# UDP-N-acetylglucosamine--dolichyl-phosphate N-acetylglucosaminephosphotransferase (DPAGT1), Homo sapiens

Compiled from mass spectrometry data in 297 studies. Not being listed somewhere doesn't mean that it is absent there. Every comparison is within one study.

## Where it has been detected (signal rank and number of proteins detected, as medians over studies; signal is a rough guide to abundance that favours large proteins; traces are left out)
  IMR-90 cells — #380 of 7500 (1 study)
  CD4+ CAR-T cells — #1200 of 5100 (1 study)
  hepatic stellate cells — #1400 of 6400 (1 study)
  nasal mucosa — #1200 of 4000 (1 study)
  ME-1 cells — #1400 of 5800 (1 study)
  DAOY cells — #1700 of 7000 (1 study)
  jejunal enterocytes — #1600 of 6200 (1 study)
  thoracic aorta — #1800 of 6800 (1 study)
  hepatocyte spheroids — #1400 of 3700 (1 study)
  293T cells — #2000 of 7600 (1 study)
  differentiated neural progenitor cells — #1800 of 5900 (1 study)
  liver sinusoidal endothelial cells — #2000 of 6800 (1 study)
  293T cells (Homo sapiens with Severe acute respiratory syndrome coronavirus 2) — #2100 of 7600 (1 study)
  Huh7 cells (Homo sapiens with Severe acute respiratory syndrome coronavirus 2) — #2100 of 7600 (1 study)
  jejunal enteroids — #2000 of 6700 (1 study)
  cultured cancer cells — #2200 of 8300 (1 study)
  H460 cells — #1900 of 6500 (1 study)
  hepatocytes — #1600 of 4300 (6 studies, 1200 to 2200)
  HEL cells — #1900 of 5500 (1 study)
  HMy2.C1R cells — #2300 of 7700 (1 study)
  jejunal mucosa — #2100 of 6400 (1 study)
  cultured adipocytes — #2000 of 6000 (1 study)
  pancreatic tumor — #2300 of 7600 (1 study)
  SW1463 cells — #2500 of 8600 (1 study)
  BE(2)-C cells — #2400 of 7400 (1 study)
  PSN1 cells — #2600 of 8900 (1 study)
  monocytes — #1500 of 2800 (1 study)
  ovarian tumor — #2700 of 8900 (1 study)
  prostate cancer organoids — #2400 of 7100 (1 study)
  THP-1 macrophages — #2100 of 5200 (4 studies, 1900 to 2500)
  monocytes (Homo sapiens with Zika virus) — #1600 of 2800 (1 study)
  SF188 cells — #1600 of 2800 (1 study)
  exocrine pancreas — #2300 of 5800 (2 studies, 1700 to 2800)
  Caco-2 cells — #2100 of 5000 (2 studies, 1200 to 3000)
  head and neck squamous cell carcinoma tumor — #2900 of 9200 (1 study)
  valve interstitial cells — #2700 of 7600 (1 study)
  melanoma — #2700 of 7300 (1 study)
  prostate cancer cells — #2800 of 8400 (2 studies, 580 to 5100)
  OV231 cells — #2700 of 7200 (1 study)
  AML cells — #2500 of 6000 (1 study)
  colorectal tumor — #3200 of 10000 (1 study)
  pancreatic islets — #2200 of 4700 (1 study)
  anterior lens capsule — #2400 of 5500 (1 study)
  CD8+ CAR-T cells — #2600 of 6400 (1 study)
  HL-60 cells — #2500 of 5700 (1 study)
  gastric cancer cell lines — #2900 of 7500 (1 study)
  U2OS cells — #2700 of 6700 (6 studies, 1600 to 5400)
  Calu-3 cells — #2900 of 7400 (1 study)
  MCF10A cells — #2800 of 6800 (4 studies, 1600 to 5000)
  N/TERT-1 keratinocytes — #2900 of 6900 (1 study)
  NCI-H660 cells — #3400 of 9500 (1 study)
  SK-N-BE(2) cells — #2600 of 5600 (1 study)
  CD8+ T cells — #1900 of 2900 (1 study)
  skin — #2600 of 5400 (1 study)
  synovial membrane — #2900 of 7000 (1 study)
  NCI-H2030 cells — #2800 of 6200 (1 study)
  Caco-2 cells (Homo sapiens with Severe acute respiratory syndrome coronavirus 2) — #3000 of 7400 (1 study)
  KM12SM cells — #2900 of 6700 (1 study)
  dermal microvascular endothelial cells — #2800 of 6500 (1 study)
  liver — #2500 of 5000 (10 studies, middle half 2200 to 2800)
  pancreatic duct-like organoids — #2200 of 3900 (1 study)
  MEG-01 cells — #3100 of 7300 (2 studies, 2400 to 3800)
  SK-MEL-2 cells — #2900 of 6600 (1 study)
  PEO1 cells — #2900 of 6300 (1 study)
  intermediate monocytes — #2300 of 4100 (1 study)
  T47D cells — #2900 of 6400 (2 studies, 2100 to 3700)
  iPSC-derived neuronal cells — #3200 of 7600 (1 study)
  foreskin fibroblasts — #3200 of 7200 (1 study)
  MM6 cells — #2900 of 5900 (1 study)
  OVCAR-3 cells — #3500 of 8700 (2 studies)
  NCI-H1975 cells — #3400 of 7900 (1 study)
  mobilized peripheral blood CD34+ cells — #3500 of 8300 (1 study)
  HSMM-C3 cells — #2400 of 4100 (1 study)
  leukemic stem/progenitor cells — #3400 of 7800 (1 study)
  colon — #2500 of 4400 (3 studies, 2200 to 2800)
  dermal fibroblasts — #3000 of 6100 (4 studies, 1500 to 4300)
  glioblastoma cells — #3600 of 8700 (2 studies, 3200 to 4000)
  KG-1a cells — #3000 of 6000 (1 study)
  BLM cells — #3400 of 7700 (1 study)
  K029A cells — #3100 of 6300 (1 study)
  A673 cells — #3000 of 5900 (2 studies, 3000 to 3100)
  iPSC-derived cardioids — #2700 of 4600 (1 study)
  nasal epithelium ALI culture (Homo sapiens with Severe acute respiratory syndrome coronavirus 2) — #2600 of 4300 (1 study)
  proximal tubular epithelial cells — #3200 of 6400 (1 study)
  SaOS-2 cells — #3300 of 7000 (1 study)
  monocyte-derived macrophages — #3000 of 5900 (3 studies, 2100 to 3200)
  placenta barrier model — #3300 of 7000 (1 study)
  1BR3-hTERT cells — #3400 of 7400 (1 study)
  iPSC-derived astrocytes — #3300 of 6800 (3 studies, 2400 to 3400)
  Hs 578T cells — #3000 of 5800 (1 study)
  OKF6/TERT1 cells — #2600 of 4100 (1 study)
  HEK293 cells — #3400 of 7300 (13 studies, middle half 3000 to 3800)
  bile duct — #2700 of 4600 (1 study)
  nasal epithelium ALI culture — #2600 of 4300 (1 study)
  SKM-1 cells — #3100 of 6000 (1 study)
  K562 cells — #3400 of 7100 (10 studies, middle half 2700 to 4500)
  RH36 cells — #2700 of 4300 (1 study)
  intestinal organoid monolayers (Homo sapiens with microbial community) — #3300 of 6300 (1 study)
  HEK293T cells — #3300 of 6400 (9 studies, middle half 3000 to 4500)
  Huh7 cells — #3500 of 7200 (6 studies, 2100 to 7200)
  CuFi-5 cells — #2500 of 3700 (1 study)
  LGG275 astrocytoma cells — #3000 of 5300 (1 study)
  T cells — #3000 of 5300 (2 studies, 2900 to 3200)
  Kasumi-1 cells — #3200 of 5900 (1 study)
  sperm — #3000 of 5000 (3 studies, 2300 to 4100)
  PLB-985 cells — #3200 of 5900 (1 study)
  MCF-7 cells — #3700 of 7600 (10 studies, middle half 2700 to 4300)
  iPSC-derived neurons — #3600 of 7500 (2 studies, 2800 to 4500)
  trophectoderm-like cells — #3900 of 8600 (1 study)
  telencephalic organoids — #3300 of 5900 (1 study)
  SK-MEL-147 cells — #3800 of 8000 (1 study)
  RD cells — #3700 of 7700 (2 studies, 2500 to 5000)
  pancreatic stellate cells — #2800 of 4200 (1 study)
  MIA PaCa-2 cells — #3500 of 6800 (3 studies, 3100 to 3600)
  cardiac endothelial cells — #3900 of 8400 (1 study)
  Merkel cell carcinoma xenograft tumor (Homo sapiens with Mus musculus) — #4400 of 11000 (1 study)
  H1299 cells — #3700 of 7500 (2 studies, 2600 to 4800)
  BT-549 cells — #3600 of 7000 (3 studies, 1700 to 4900)
  SK-N-BE(2) cells (Homo sapiens with Human alphaherpesvirus 3) — #3200 of 5600 (1 study)
  vertebra bone marrow — #3200 of 5400 (1 study)
  KM12C cells — #3600 of 6800 (1 study)
  myotubes — #3000 of 4800 (1 study)
  MDA-MB-231 cells — #3700 of 7300 (6 studies, 650 to 5200)
  pelvis bone marrow — #3200 of 5500 (1 study)
  Mono-Mac-6 cells — #3400 of 6000 (1 study)
  A549-ACE2 cells (Homo sapiens with Severe acute respiratory syndrome coronavirus 2) — #3300 of 5700 (1 study)
  iPSC-derived cortical neurons — #3300 of 5500 (2 studies, 2400 to 4100)
  U-937 cells — #3600 of 6500 (2 studies, 3200 to 3900)
  SD-1 cells — #3300 of 5700 (1 study)
  A549-ACE2 cells (Homo sapiens with Severe acute respiratory syndrome-related coronavirus) — #3300 of 5700 (1 study)
  adrenal gland — #3500 of 6300 (1 study)
  U-87 MG cells — #3100 of 4900 (2 studies, 1200 to 5000)
  Calu-3 cells (Homo sapiens with Severe acute respiratory syndrome coronavirus 2) — #3800 of 7400 (2 studies, 3100 to 4500)
  HT-29 cells — #4200 of 9100 (3 studies, 1100 to 4400)
  H441 cells — #3900 of 7700 (2 studies, 2300 to 5500)
  CD4+ T cells — #4000 of 7700 (2 studies, 3500 to 4400)
  blood outgrowth endothelial cells — #4100 of 8300 (1 study)
  PL-21 cells — #3400 of 5700 (1 study)
  colorectal cancer organoids — #3600 of 6400 (1 study)
  UM-UC-3 cells — #3300 of 5200 (1 study)
  PANC-1 cells — #4000 of 7800 (3 studies, 3000 to 5400)
  tumor pericytes — #3400 of 5600 (1 study)
  HEL92.1.7 cells — #3500 of 5800 (1 study)
  cancer cell lines — #3700 of 6600 (1 study)
  SH-SY5Y cells — #4300 of 8900 (6 studies, 2800 to 6200)
  carotid atherosclerotic plaque — #3100 of 4400 (1 study)
  BT-20 cells — #4200 of 8100 (1 study)
  SW620 cells — #3800 of 6800 (3 studies, 3000 to 5300)
  LS1034 cells — #4100 of 7900 (1 study)
  brain organoids (Homo sapiens with Oropouche virus) — #3400 of 5200 (1 study)
  OE33 cells — #3400 of 5500 (1 study)
  EBC-1 cells — #3900 of 7100 (1 study)
  KG-1 cells — #3600 of 6000 (1 study)
  retinal pigment epithelium — #4000 of 7100 (1 study)
  cholangiocytes — #4100 of 7500 (1 study)
  kidney endothelial cells — #4300 of 8500 (1 study)
  iPSC-derived astrocytes (Homo sapiens with JC polyomavirus) — #4100 of 7600 (1 study)
  peripheral blood leukemia cells — #3600 of 5800 (1 study)
  NB1 cells — #4300 of 8300 (2 studies, 3900 to 4700)
  Huh7 cells (Homo sapiens with MERS coronavirus) — #3900 of 6900 (1 study)
  pericytes — #3800 of 6500 (1 study)
  pleura — #3600 of 5500 (1 study)
  SUM159PT cells — #3800 of 6400 (2 studies, 2800 to 4900)
  lymphoma cell lines — #4600 of 9100 (1 study)
  liver endothelial cells — #4400 of 8400 (1 study)
  induced pluripotent stem cells — #4300 of 7900 (3 studies, 3500 to 4900)
  OVCAR-8 cells — #4000 of 6600 (1 study)
  pericytes (Homo sapiens with Human immunodeficiency virus 1 with Severe acute respiratory syndrome coronavirus 2) — #3900 of 6500 (1 study)
  mesangial cells — #4000 of 6800 (1 study)
  Jurkat cells — #4200 of 7500 (3 studies, 3500 to 4500)
  MV4-11 cells — #4200 of 7400 (3 studies, 4100 to 5900)
  PC-3 cells — #4200 of 7500 (4 studies, 3100 to 5800)
  exocrine pancreas parenchyma — #3800 of 5900 (1 study)
  LM2 cells — #4200 of 7400 (1 study)
  OV81.2 cells — #4200 of 7200 (1 study)
  GAMG cells — #4100 of 7000 (2 studies, 4000 to 4300)
  A375 cells — #4200 of 7200 (2 studies, 3800 to 4700)
  A549 cells (Homo sapiens with Influenza A virus) — #4700 of 8800 (2 studies, 4500 to 4900)
  THP-1 cells — #3900 of 6100 (5 studies, 1900 to 4100)
  A431 cells — #4500 of 8000 (2 studies, 4000 to 5000)
  HaCaT cells — #4800 of 9000 (2 studies, 3700 to 5800)
  NB4 cells — #3900 of 6000 (1 study)
  Hep3B2.1-7 cells — #4100 of 6600 (1 study)
  HepG2 cells — #4600 of 8200 (9 studies, middle half 3200 to 4900)
  SET-2 cells — #3900 of 5900 (1 study)
  cancer-associated fibroblasts — #4100 of 6400 (1 study)
  endothelial colony forming cells — #4700 of 8300 (1 study)
  A549 cells — #4500 of 7700 (10 studies, middle half 3300 to 4900)
  WM239A cells — #4300 of 7200 (1 study)
  embryoid bodies — #4400 of 7200 (1 study)
  pericytes (Homo sapiens with Severe acute respiratory syndrome coronavirus 2) — #4200 of 6500 (1 study)
  MOLM-13 cells — #4500 of 7600 (2 studies, 4000 to 5000)
  SW480 cells — #4600 of 7900 (3 studies, 4100 to 5100)
  SK-MEL-28 cells — #5400 of 11000 (1 study)
  HUVEC — #4900 of 8900 (2 studies)
  HMC3 cells — #4700 of 8200 (1 study)
  MCF7 and T47D cells — #4600 of 7400 (1 study)
  pancreatic neuroendocrine neoplasm — #4400 of 7000 (1 study)
  iPSC-derived neural cells — #4800 of 8300 (1 study)
  SNU-423 cells — #4300 of 6600 (1 study)
  ARPE-19 cells — #4900 of 8300 (1 study)
  metastatic pancreatic ductal adenocarcinoma tumor — #4500 of 7000 (1 study)
  lung endothelial cells — #5000 of 8500 (1 study)
  brain endothelial cells — #5000 of 8500 (1 study)
  A549-hACE2 cells (Homo sapiens with Severe acute respiratory syndrome coronavirus 2) — #4400 of 6700 (1 study)
  A549-hACE2 cells — #4400 of 6700 (1 study)
  iPSC-derived cardiac cells — #4500 of 6800 (1 study)
  embryonic stem cells — #5200 of 9000 (1 study)
  LPS141 cells — #4500 of 6600 (1 study)
  MDA-MB-468 cells — #5100 of 8800 (2 studies, 4500 to 5800)
  HAP1 cells — #4700 of 7000 (3 studies, 4400 to 5400)
  HT-1080 cells — #5100 of 8200 (1 study)
  RKO cells — #4800 of 7400 (1 study)
  iPSC-derived dopaminergic neurons — #5300 of 8800 (1 study)
  microglia — #4800 of 7200 (1 study)
  glioma stem cells — #4800 of 7000 (1 study)
  iPSC-derived macrophages — #5500 of 9100 (1 study)
  lung — #5300 of 8300 (2 studies, 3100 to 7400)
  iPSC-derived cardiomyocytes — #5500 of 8800 (2 studies, 3800 to 7100)
  prefrontal cortex — #5500 of 8500 (1 study)
  HCT116 cells — #5500 of 8400 (2 studies, 5100 to 5800)
  SNU-C5 cells (Homo sapiens with Escherichia coli) — #5800 of 9100 (1 study)
  LS180 cells — #6300 of 11000 (1 study)
  SNU-C5 cells — #5400 of 8000 (1 study)
  aortic endothelial cells — #5700 of 8600 (1 study)
  kidney tubular epithelial cells — #6000 of 9200 (1 study)
  T-REx-293 cells — #6000 of 8900 (1 study)
  1321N1 cells — #7400 of 11000 (1 study)

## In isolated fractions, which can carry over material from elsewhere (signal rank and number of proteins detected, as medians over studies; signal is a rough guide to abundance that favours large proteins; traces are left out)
  IMR-90 cells, soluble fraction — #310 of 7100 (1 study)
  SK-BR-3 cells, membranes — #580 of 2500 (1 study)
  Caco-2 cells, membranes — #700 of 2600 (1 study)
  induced pluripotent stem cells, mitochondria-enriched membranes — #790 of 3300 (1 study)
  metastatic melanoma tissue, extracellular vesicles — #1500 of 6000 (1 study)
  glioblastoma cells, mitochondria-associated membranes — #2000 of 7500 (1 study)

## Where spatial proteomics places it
  endoplasmic reticulum — MRC-5 cells, fibroblasts, U2OS cells, liver, HEK293 cells, SGBS adipocytes, THP-1 cells, iNeurons, A549 cells

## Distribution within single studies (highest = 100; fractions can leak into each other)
  foreskin fibroblasts 100, induced pluripotent stem cells 53, embryoid bodies 51
  ME-1 cells 100, HL-60 cells 40, MM1 cells 36, MM6 cells 30, down to UT-7 cells 4
  TALL-104 cells 100, COG-LL-394h cells 93, PEER cells 90, BE-13 cells 87, down to MOLT-3 cells 36
  SK-BR-3 cells membranes 100, Caco-2 cells membranes 98, PNT2 cells membranes 36
  PLC/PRF/5 cells 100, HLF cells 46, HepG2 cells 37, HuH-1 cells 37, down to SNU-182 cells 10
  MCF7 cells 100, K562 cells 94, LPS141 cells 91, NCI-H2030 cells 85, down to Jurkat cells 23
  PLC/PRF/5 cells 100, HLF cells 46, HuH-1 cells 37, HepG2 cells 37, down to SNU-182 cells 10
  fractions of neural stem cells: whole 100, nucleus 65, cytosol 49
  fractions of MDA-MB-231 cells: motile vesicles 100, large extracellular vesicles 69, blebbisomes 49, small extracellular vesicles 2

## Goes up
  6 Gy irradiation (48 h) vs untreated, in PBRM1 knockout cells, in human 1BR3-hTERT immortalized fibroblasts: 1.4× (n=2)
  3D culture vs 2D adherent culture, control shGFP cells, in human A673 Ewing sarcoma cells: 1.3× (n=3)
  adipogenic differentiation (14 days) vs undifferentiated, in human bone marrow-derived mesenchymal stromal cells expanded in culture: 3× (n=5)
  triple-negative breast tumor vs matched adjacent non-tumor tissue, in surgically resected breast tissue from patients with triple-negative breast cancer: 1.8× (n=9)
  ancestral SARS-CoV-2 (3 days) vs not infected, in human Calu-3 lung adenocarcinoma cells: 1.4× (n=3)
  alpha variant SARS-CoV-2 (7 days) vs not infected, in human Calu-3 lung adenocarcinoma cells: 1.3× (n=3)
  STM METTL3 inhibitor vs DMSO, in secreted proteins in conditioned medium of cultured human cells: 1.5× (n=4)
  STM METTL3 inhibitor vs DMSO, in cultured human cells: 1.4× (n=4)
  embryoid body differentiation vs undifferentiated stem cells, in embryoid bodies differentiated from human HS980 embryonic stem cells vs human HS980 embryonic stem cells: 1.7× (n=3)
  L444P GCase overexpression vs empty vector, in human Flp-In T-REx HEK293 cells inducibly expressing V5-FLAG-tagged GCase or empty vector: 1.4× (n=2)
  HCMV infection (48 h) vs mock, in ZAP knockout cells, in human HFF-1 foreskin fibroblasts: 1.9× (n=4)
  Inflachromene (5 days) vs untreated, in proliferative early-passage human IMR90 lung fibroblasts: 1.8× (n=3)
  replicative senescent vs proliferative cells, in human IMR90 lung fibroblasts: 1.7× (n=4)
  Ngn2-induced neurons (18 days) vs hiPSCs, in human hiPSC-derived Ngn2-induced neurons vs human hiPSCs: 5× (n=2)
  chronic BRAF-inhibitor resistant vs parental, both DMSO-treated, in human K029A melanoma cells: 2× (n=3)
  imatinib-resistant ImR vs parental K562, both drug-free, in human K562 chronic myeloid leukemia cells and their imatinib-resistant derivative ImR: 1.9× (n=4)
  compound T (48 h) vs DMSO, in human LNCaP cells: 2.6× (n=3)
  TGF-β1 (10 days) vs untreated, in human MCF10A cells: 1.4× (n=2)
  long-term estrogen deprivation vs parental regular medium, in human MCF7 breast cancer cells: 1.5× (n=3)
  palbociclib (7 days) vs DMSO, in serum-containing medium, in human MDA-MB-231 breast cancer cells: 1.3× (n=2)
  day 10 vs day 1 of differentiation, without IGF1, in primary human myotubes differentiated in culture from skeletal muscle myoblasts in serum-free medium: 1.8× (n=4)
  5 uM brequinar (7 days) vs DMSO, in human PaTu-8902 pancreatic cancer cells: 1.4× (n=3)
  PC3 prostate cancer cells vs benign RWPE-1 cells, both in MEM, in human PC3 prostate cancer cells vs human RWPE-1 benign prostate epithelial cells: 1.5× (n=3)
  day 18 vs day 0 of neuronal induction, 3D culture, in human ReNcell neural stem cells differentiated into neurons: 1.4× (n=2)
  10 µM TCBPA vs DMSO (4 days), in in vitro differentiated human SGBS adipocytes: 1.6× (n=4)
  10 µM TBBPA vs DMSO (8 days), in in vitro differentiated human SGBS adipocytes: 2.3× (n=4)
  10 µM TCBPA vs DMSO (8 days), in in vitro differentiated human SGBS adipocytes: 1.6× (n=4)
  differentiation for 10 days vs undifferentiated, wild type, in human SH-SY5Y neuroblastoma cells: 1.9× (n=3)
  PMA-differentiated M0 macrophages vs undifferentiated THP-1 monocytes, in PMA-differentiated human THP-1 macrophages vs human THP-1 cells: 2.1× (n=3)

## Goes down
  22Rv1 prostate cancer cells vs benign RWPE-1 cells, both in MEM, in human 22Rv1 prostate cancer cells vs human RWPE-1 benign prostate epithelial cells: 2.5× (n=3)
  HIV-1 and SARS-CoV-2 co-infection vs mock, in primary human brain astrocytes cultured from healthy cortical tissue: 1.4× (n=3)
  EBV infection (2 days) vs uninfected, in primary B cells isolated from human peripheral blood and cultured: 1.3× (n=3)
  day 1 vs day 0 of neuronal differentiation, in H9 human embryonic stem cells differentiating into induced neurons by NGN2 induction: 1.4× (n=2)
  day 2 vs day 0 of neuronal differentiation, in H9 human embryonic stem cells differentiating into induced neurons by NGN2 induction: 1.5× (n=2)
  day 4 vs day 0 of neuronal differentiation, in H9 human embryonic stem cells differentiating into induced neurons by NGN2 induction: 1.9× (n=2)
  day 6 vs day 0 of neuronal differentiation, in H9 human embryonic stem cells differentiating into induced neurons by NGN2 induction: 1.8× (n=2); this study has 3 more such comparisons
  apical-out suspension culture vs Matrigel culture, both in differentiation medium for 6 days, in human jejunal enteroids derived from adult stem cells: 2× (n=4)
  LNCaP prostate cancer cells vs benign RWPE-1 cells, both in MEM, in human LNCaP prostate cancer cells vs human RWPE-1 benign prostate epithelial cells: 2× (n=3)
  acinar cell carcinoma vs normal, in formalin-fixed paraffin-embedded pancreas tissue from people: quantified only in normal (n=9)
  pancreatoblastoma vs normal, in formalin-fixed paraffin-embedded pancreas tissue from people: quantified only in normal (n=9)
  temozolomide for 6 days vs untreated, in human U251 glioblastoma cells under continuous temozolomide treatment: 3.3× (n=5)
  TBXT-inhibiting DARPin D4 vs control DARPin E3_5, both with IGFBP3 knockout, in human UM-Chor1 chordoma cells expressing Cas9: 2.2× (n=3)

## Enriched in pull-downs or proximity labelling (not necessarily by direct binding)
  ARL6IP1-FAM134B heterodimer (V1-ARL6IP1/V2-FAM134B) pull-down vs Venus control, in GFP-Trap pull-downs from human HEK293T cells transiently expressing split-Venus constructs: quantified only in Heterodimer (n=3)
  FAM134B BiCAP pull-down vs control vector pull-down, in anti-GFP BiCAP pull-downs from human HEK293T cells co-expressing V1 and V2 constructs: 8.2× (n=3)
  FAM134B BiCAP pull-down vs control vector pull-down, both with Torin 1, in anti-GFP BiCAP pull-downs from human HEK293T cells co-expressing V1 and V2 constructs: 10× (n=3)

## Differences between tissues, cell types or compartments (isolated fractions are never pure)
  membrane/organelle fraction vs cytosol, resting cells, in Homo sapiens CD4+ T cells: 2.4× higher (n=3)
  isolated cerebral vessels vs bulk cortical tissue, in cortical brain tissue of healthy adult humans: 3.8× higher (n=4)
  fibroblasts vs iPSCs, in Homo sapiens: 1.9× higher (n=3)
  hepatic stellate cells vs hepatocytes, in Homo sapiens: 2.4× lower (n=3)
  liver sinusoidal endothelial cells vs hepatocytes, in Homo sapiens: 3.8× lower (n=3)
  MoVes vs small EVs, in extracellular vesicles from human MDA-MB-231 breast cancer cells: 53× higher (n=3)
  ductal organoids vs exocrine tissue, in Homo sapiens: 2.5× lower (n=2)
  islets vs exocrine tissue, non-pregnant, in Homo sapiens: 2.8× lower (n=6)
  whole adipose tissue vs stromal vascular fraction, in Homo sapiens: 1.6× lower (n=7)